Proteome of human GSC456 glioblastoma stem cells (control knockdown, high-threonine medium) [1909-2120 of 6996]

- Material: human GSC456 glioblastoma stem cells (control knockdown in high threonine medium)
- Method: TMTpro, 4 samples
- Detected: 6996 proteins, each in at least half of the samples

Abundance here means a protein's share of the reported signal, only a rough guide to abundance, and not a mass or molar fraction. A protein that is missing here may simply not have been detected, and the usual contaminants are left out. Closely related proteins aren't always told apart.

1909. RTF2 (Replication termination factor 2) | 0.015%
1910. MAP7D3 (MAP7 domain-containing protein 3) | 0.015%
1911. ACSF3 (Malonate--CoA ligase ACSF3, mitochondrial) | 0.015%
1912. EML1 (Echinoderm microtubule-associated protein-like 1) | 0.015%
1913. CNOT2 (CCR4-NOT transcription complex subunit 2) | 0.015%
1914. SOX2 (Transcription factor SOX-2) | 0.015%
1915. SLC30A9 (Proton-coupled zinc antiporter SLC30A9, mitochondrial) | 0.015%
1916. IST1 (IST1 homolog) | 0.015%
1917. CLCC1 (Chloride channel CLIC-like protein 1) | 0.015%
1918. TBCC (Tubulin-specific chaperone C) | 0.015%
1919. EIF2B2 (Translation initiation factor eIF2B subunit beta) | 0.015%
1920. COL6A1 (Collagen alpha-1(VI) chain) | 0.015%
1921. ALDH16A1 (Aldehyde dehydrogenase family 16 member A1) | 0.015%
1922. SRPK2 (SRSF protein kinase 2) | 0.015%
1923. FOCAD (Focadhesin) | 0.015%
1924. WDR5 (WD repeat-containing protein 5) | 0.015%
1925. SNRNP40 (U5 small nuclear ribonucleoprotein 40 kDa protein) | 0.015%
1926. MTARC2 (Mitochondrial amidoxime reducing component 2) | 0.015%
1927. NELFCD (Negative elongation factor C/D) | 0.015%
1928. ACOT2 (Acyl-coenzyme A thioesterase 2, mitochondrial) | 0.015%
1929. FUT8 (Alpha-(1,6)-fucosyltransferase) | 0.015%
1930. BAG5 (BAG family molecular chaperone regulator 5) | 0.015%
1931. MRI1 (Methylthioribose-1-phosphate isomerase) | 0.015%
1932. CAMK1D (Calcium/calmodulin-dependent protein kinase type 1D) | 0.015%
1933. ENY2 (Transcription and mRNA export factor ENY2) | 0.015%
1934. ATP5PO (ATP synthase peripheral stalk subunit OSCP, mitochondrial) | 0.015%
1935. STAM (Signal transducing adapter molecule 1) | 0.015%
1936. EIF4A2 (Eukaryotic initiation factor 4A-II) | 0.015%
1937. STT3B (Dolichyl-diphosphooligosaccharide--protein glycosyltransferase subunit STT3B) | 0.015%
1938. SASH1 (SAM and SH3 domain-containing protein 1) | 0.015%
1939. PALLD (Palladin) | 0.015%
1940. NIFK (MKI67 FHA domain-interacting nucleolar phosphoprotein) | 0.015%
1941. PELO (Protein pelota homolog) | 0.015%
1942. SBNO1 (Protein strawberry notch homolog 1) | 0.015%
1943. UNK (RING finger protein unkempt homolog) | 0.015%
1944. ANLN (Anillin) | 0.015%
1945. QRICH1 (Transcriptional regulator QRICH1) | 0.015%
1946. ECI2 (Enoyl-CoA delta isomerase 2, mitochondrial) | 0.015%
1947. PRMT3 (Protein arginine N-methyltransferase 3) | 0.015%
1948. COG4 (Conserved oligomeric Golgi complex subunit 4) | 0.015%
1949. MTMR6 (Phosphatidylinositol-3,5-bisphosphate 3-phosphatase MTMR6) | 0.015%
1950. SCAF4 (SR-related and CTD-associated factor 4) | 0.015%
1951. SEC24B (Protein transport protein Sec24B) | 0.015%
1952. MAPK14 (Mitogen-activated protein kinase 14) | 0.015%
1953. CDK5 (Cyclin-dependent kinase 5) | 0.015%
1954. MRPS15 (Small ribosomal subunit protein uS15m) | 0.015%
1955. DYNC1LI1 (Cytoplasmic dynein 1 light intermediate chain 1) | 0.015%
1956. PWP1 (Periodic tryptophan protein 1 homolog) | 0.015%
1957. NHLRC2 (NHL repeat-containing protein 2) | 0.015%
1958. MOV10 (Helicase MOV-10) | 0.015%
1959. SOD2 (Superoxide dismutase [Mn], mitochondrial) | 0.015%
1960. RDH11 (Retinol dehydrogenase 11) | 0.015%
1961. RPS24 (40S ribosomal protein S24) | 0.015%
1962. CRK (Adapter molecule crk) | 0.015%
1963. ADK (Adenosine kinase) | 0.015%
1964. PML (Protein PML) | 0.015%
1965. IGF2BP2 (Insulin-like growth factor 2 mRNA-binding protein 2) | 0.015%
1966. A0A096LPI6 (Uncharacterized protein) | 0.015%
1967. MRPS34 (28S ribosomal protein S34, mitochondrial) | 0.015%
1968. FAM120C (Constitutive coactivator of PPAR-gamma-like protein 2) | 0.015%
1969. DDAH1 (N(G),N(G)-dimethylarginine dimethylaminohydrolase 1) | 0.015%
1970. SHOC2 (Leucine-rich repeat protein SHOC-2) | 0.015%
1971. PHAX (Phosphorylated adapter RNA export protein) | 0.015%
1972. ARF4 (ADP-ribosylation factor 4) | 0.015%
1973. IDH3G (Isocitrate dehydrogenase [NAD] subunit gamma, mitochondrial) | 0.015%
1974. GTPBP6 (Putative GTP-binding protein 6) | 0.015%
1975. TMF1 (TATA element modulatory factor) | 0.015%
1976. SAR1A (Small COPII coat GTPase SAR1A) | 0.015%
1977. GUK1 (Guanylate kinase) | 0.015%
1978. COA7 (Cytochrome c oxidase assembly factor 7) | 0.015%
1979. KIAA1671 (Uncharacterized protein KIAA1671) | 0.015%
1980. LEMD3 (Inner nuclear membrane protein Man1) | 0.015%
1981. UCK2 (Uridine-cytidine kinase 2) | 0.015%
1982. ERCC3 (General transcription and DNA repair factor IIH helicase/translocase subunit XPB) | 0.015%
1983. MAPK3 (Mitogen-activated protein kinase 3) | 0.015%
1984. NAE1 (NEDD8-activating enzyme E1 regulatory subunit) | 0.015%
1985. NAPG (Gamma-soluble NSF attachment protein) | 0.015%
1986. RBM8A (RNA-binding protein 8A) | 0.015%
1987. ARL2 (ADP-ribosylation factor-like protein 2) | 0.015%
1988. MICAL1 ([F-actin]-monooxygenase MICAL1) | 0.015%
1989. DDX54 (ATP-dependent RNA helicase DDX54) | 0.015%
1990. TWF1 (Twinfilin-1) | 0.015%
1991. LRSAM1 (E3 ubiquitin-protein ligase LRSAM1) | 0.015%
1992. NRCAM (Neuronal cell adhesion molecule) | 0.015%
1993. RFC1 (Replication factor C subunit 1) | 0.015%
1994. XPO4 (Exportin-4) | 0.015%
1995. RBM27 (RNA-binding protein 27) | 0.015%
1996. CNPY3 (Protein canopy homolog 3) | 0.015%
1997. PITHD1 (PITH domain-containing protein 1) | 0.015%
1998. NRDC (Nardilysin) | 0.015%
1999. MFAP1 (Microfibrillar-associated protein 1) | 0.015%
2000. SLC39A10 (Zinc transporter ZIP10) | 0.015%
2001. IKBKG (NF-kappa-B essential modulator) | 0.015%
2002. MRPL46 (Large ribosomal subunit protein mL46) | 0.015%
2003. DNAJB12 (DnaJ homolog subfamily B member 12) | 0.015%
2004. NEDD4L (E3 ubiquitin-protein ligase NEDD4-like) | 0.015%
2005. REEP5 (Receptor expression-enhancing protein 5) | 0.015%
2006. KIF1A (Kinesin-like protein KIF1A) | 0.015%
2007. DNPEP (Aspartyl aminopeptidase, isoform CRA_b) | 0.015%
2008. GCDH (Glutaryl-CoA dehydrogenase, mitochondrial) | 0.015%
2009. NADK2 (NAD kinase 2, mitochondrial) | 0.015%
2010. MCTS1 (Malignant T-cell-amplified sequence 1) | 0.015%
2011. COG7 (Conserved oligomeric Golgi complex subunit 7) | 0.015%
2012. PPP1CA (Serine/threonine-protein phosphatase PP1-alpha catalytic subunit) | 0.015%
2013. ITPRIP (Inositol 1,4,5-trisphosphate receptor-interacting protein) | 0.015%
2014. NUCB2 (Nucleobindin-2) | 0.015%
2015. ENSA (Alpha-endosulfine) | 0.015%
2016. PSMD7 (26S proteasome non-ATPase regulatory subunit 7) | 0.015%
2017. SRPK1 (SRSF protein kinase 1) | 0.015%
2018. MAP4K4 (Mitogen-activated protein kinase kinase kinase kinase 4) | 0.015%
2019. MOGS (Mannosyl-oligosaccharide glucosidase) | 0.015%
2020. LRRC40 (Leucine-rich repeat-containing protein 40) | 0.015%
2021. MRPS25 (Small ribosomal subunit protein mS25) | 0.015%
2022. MCCC1 (Methylcrotonoyl-CoA carboxylase subunit alpha, mitochondrial) | 0.015%
2023. SORT1 (Sortilin) | 0.015%
2024. METAP1 (Methionine aminopeptidase 1) | 0.015%
2025. ERP29 (Endoplasmic reticulum resident protein 29) | 0.014%
2026. PRRC2B (Protein PRRC2B) | 0.014%
2027. CASK (Peripheral plasma membrane protein CASK) | 0.014%
2028. TGOLN2 (Trans-Golgi network integral membrane protein 2) | 0.014%
2029. MRPL22 (Large ribosomal subunit protein uL22m) | 0.014%
2030. LRRFIP1 (Leucine-rich repeat flightless-interacting protein 1) | 0.014%
2031. PCCB (Propionyl-CoA carboxylase beta chain, mitochondrial) | 0.014%
2032. CLPP (ATP-dependent Clp protease proteolytic subunit, mitochondrial) | 0.014%
2033. OTUB1 (Ubiquitin thioesterase) | 0.014%
2034. CDC42BPA (Serine/threonine-protein kinase MRCK alpha) | 0.014%
2035. ASNA1 | 0.014%
2036. GIPC1 (PDZ domain-containing protein GIPC1) | 0.014%
2037. NT5DC1 (5'-nucleotidase domain-containing protein 1) | 0.014%
2038. RRP15 (RRP15-like protein) | 0.014%
2039. GOPC (Golgi-associated PDZ and coiled-coil motif-containing protein) | 0.014%
2040. SRSF10 (Serine/arginine-rich splicing factor 10) | 0.014%
2041. PDCL3 (Phosducin-like protein 3) | 0.014%
2042. LPP (Lipoma-preferred partner) | 0.014%
2043. TUBGCP3 (Gamma-tubulin complex component 3) | 0.014%
2044. CHEK2 (Serine/threonine-protein kinase Chk2) | 0.014%
2045. MRPS7 (Small ribosomal subunit protein uS7m) | 0.014%
2046. CACNA2D1 (Voltage-dependent calcium channel subunit alpha-2/delta-1) | 0.014%
2047. ABHD10 (Palmitoyl-protein thioesterase ABHD10, mitochondrial) | 0.014%
2048. PDXK (Pyridoxal kinase) | 0.014%
2049. PNMA2 (Paraneoplastic antigen Ma2) | 0.014%
2050. CBX1 (Chromobox protein homolog 1) | 0.014%
2051. MRPL58 (Large ribosomal subunit protein mL62) | 0.014%
2052. ASAP1 (Arf-GAP with SH3 domain, ANK repeat and PH domain-containing protein 1) | 0.014%
2053. RRP1B (Ribosomal RNA processing protein 1 homolog B) | 0.014%
2054. PTPN9 (Tyrosine-protein phosphatase non-receptor type 9) | 0.014%
2055. PRCC (Proline-rich protein PRCC) | 0.014%
2056. STX18 (Syntaxin-18) | 0.014%
2057. ARHGAP1 (Rho GTPase-activating protein 1) | 0.014%
2058. STAT5B (Signal transducer and activator of transcription 5B) | 0.014%
2059. METTL13 (eEF1A lysine and N-terminal methyltransferase) | 0.014%
2060. KIF3A (Kinesin-like protein KIF3A) | 0.014%
2061. BRAT1 (Integrator complex assembly factor BRAT1) | 0.014%
2062. SLC35C2 (Solute carrier family 35 member C2) | 0.014%
2063. NPTN (Neuroplastin) | 0.014%
2064. TOP2B (DNA topoisomerase 2-beta) | 0.014%
2065. TUBB6 (Tubulin beta-6 chain) | 0.014%
2066. GBA (Glucosylceramidase) | 0.014%
2067. CNPY2 (Protein canopy homolog 2) | 0.014%
2068. LZTFL1 (Leucine zipper transcription factor-like protein 1) | 0.014%
2069. CHMP1A (Charged multivesicular body protein 1a) | 0.014%
2070. PIP4K2B (Phosphatidylinositol 5-phosphate 4-kinase type-2 beta) | 0.014%
2071. PFDN4 (Prefoldin subunit 4) | 0.014%
2072. BCS1L (Mitochondrial chaperone BCS1) | 0.014%
2073. PSMG2 (Proteasome assembly chaperone 2) | 0.014%
2074. UFSP2 (Ufm1-specific protease 2) | 0.014%
2075. ABCC4 (ATP-binding cassette sub-family C member 4) | 0.014%
2076. SDHB (Succinate dehydrogenase [ubiquinone] iron-sulfur subunit, mitochondrial) | 0.014%
2077. MTCH1 (Mitochondrial carrier homolog 1) | 0.014%
2078. CSTB (Cystatin-B) | 0.014%
2079. NUP160 (Nuclear pore complex protein Nup160) | 0.014%
2080. UBL5 (Ubiquitin-like protein 5) | 0.014%
2081. CD2BP2 (CD2 antigen cytoplasmic tail-binding protein 2) | 0.014%
2082. LYPLA2 (Acyl-protein thioesterase 2) | 0.014%
2083. HIRIP3 (HIRA-interacting protein 3) | 0.014%
2084. STK3 (Serine/threonine-protein kinase 3) | 0.014%
2085. NHERF2 (Na(+)/H(+) exchange regulatory cofactor NHE-RF2) | 0.014%
2086. AK6 (Adenylate kinase isoenzyme 6) | 0.014%
2087. LAMB2 (Laminin subunit beta-2) | 0.014%
2088. SNX4 (Sorting nexin-4) | 0.014%
2089. COPS6 (COP9 signalosome complex subunit 6) | 0.014%
2090. MAP7D1 (MAP7 domain-containing protein 1) | 0.014%
2091. PRCP (Lysosomal Pro-X carboxypeptidase) | 0.014%
2092. ACAD11 (Acyl-CoA dehydrogenase family member 11) | 0.014%
2093. UBE4B (Ubiquitin conjugation factor E4 B) | 0.014%
2094. ATL1 (Atlastin-1) | 0.014%
2095. HNRNPH3 (Heterogeneous nuclear ribonucleoprotein H3) | 0.014%
2096. HEXIM1 (Protein HEXIM1) | 0.014%
2097. EXD2 (Exonuclease 3'-5' domain-containing protein 2) | 0.014%
2098. P3H1 (Prolyl 3-hydroxylase 1) | 0.014%
2099. DLAT (Dihydrolipoyllysine-residue acetyltransferase component of pyruvate dehydrogenase complex, mitochondrial) | 0.014%
2100. BICD2 (Protein bicaudal D homolog 2) | 0.014%
2101. KPNA2 (Importin subunit alpha-1) | 0.014%
2102. UBA5 (Ubiquitin-like modifier-activating enzyme 5) | 0.014%
2103. GTF3C5 (General transcription factor 3C polypeptide 5) | 0.014%
2104. PDCD10 (Programmed cell death protein 10) | 0.014%
2105. CHMP5 (Charged multivesicular body protein 5) | 0.014%
2106. PUM3 (Pumilio homolog 3) | 0.014%
2107. ACSL1 (Long-chain-fatty-acid--CoA ligase 1) | 0.014%
2108. NCDN (Neurochondrin) | 0.014%
2109. TIA1 (Nucleolysin TIA-1 isoform p40) | 0.014%
2110. UBE2C (Ubiquitin-conjugating enzyme E2 C) | 0.014%
2111. TSN (Translin) | 0.014%
2112. PKN2 (Serine/threonine-protein kinase N2) | 0.014%
2113. ALDOC (Fructose-bisphosphate aldolase C) | 0.014%
2114. PCYT2 (Ethanolamine-phosphate cytidylyltransferase) | 0.014%
2115. ALDH2 (Aldehyde dehydrogenase, mitochondrial) | 0.014%
2116. NFS1 (Cysteine desulfurase) | 0.014%
2117. CHDH (Choline dehydrogenase, mitochondrial) | 0.014%
2118. WDR91 (WD repeat-containing protein 91) | 0.014%
2119. SPATS2L (SPATS2-like protein) | 0.014%
2120. DTX3L (E3 ubiquitin-protein ligase DTX3L) | 0.014%